== Vitis vinifera Coatomer subunit gamma (VIT_03s0063g02450) ==

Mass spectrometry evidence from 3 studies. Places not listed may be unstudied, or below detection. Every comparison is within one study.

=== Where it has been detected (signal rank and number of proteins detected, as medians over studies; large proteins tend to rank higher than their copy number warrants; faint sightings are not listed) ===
• berry mesocarp — #150 of 1400 (1 study)
• berry skin — #220 of 1000 (1 study)
• berry skin (Vitis vinifera with Vitis berlandieri with Vitis riparia) — #230 of 1000 (1 study)
• young leaf (Vitis vinifera with Grapevine red blotch virus) — #420 of 2400 (1 study)
• leaf (Vitis vinifera with Grapevine red blotch virus) — #490 of 3000 (1 study)
• young leaf — #450 of 2400 (1 study)
• berry skin (Vitis vinifera with Vitis labrusca) — #310 of 820 (1 study)
• leaf — #650 of 2900 (1 study)
• leaf petiole (Vitis vinifera with Grapevine red blotch virus) — #1100 of 4000 (1 study)
• leaf petiole — #1100 of 3900 (1 study)

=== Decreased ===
• post-veraison vs pre-veraison — berry mesocarp of Niagara Rosada grapevine — 3.1x (n=3)
• post-veraison vs veraison — berry mesocarp of Niagara Rosada grapevine — 2.8x (n=3)